I79_002890 (CUG-BP-and ETR-3-like factor 1), Cricetulus griseus

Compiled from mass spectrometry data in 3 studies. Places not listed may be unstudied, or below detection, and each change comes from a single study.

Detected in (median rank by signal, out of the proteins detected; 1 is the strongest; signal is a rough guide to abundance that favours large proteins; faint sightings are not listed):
  CHO cells  no. 340 of 1100 (1 study)
  V79 cells  no. 1000 of 2200 (1 study)

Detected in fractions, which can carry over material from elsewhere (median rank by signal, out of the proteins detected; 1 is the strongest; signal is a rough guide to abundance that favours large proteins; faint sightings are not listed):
  CHO cells, subcellular fractions pooled  no. 1000 of 4600 (1 study)